Sus scrofa PRKCG, Protein kinase C

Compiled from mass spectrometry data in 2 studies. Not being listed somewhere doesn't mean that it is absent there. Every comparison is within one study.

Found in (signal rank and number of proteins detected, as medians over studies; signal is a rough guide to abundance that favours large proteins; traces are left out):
cerebral cortex — rank 330 of 4600 (1 study)
caudate nucleus — rank 470 of 5100 (1 study)
peripheral blood mononuclear cells — rank 800 of 2800 (1 study)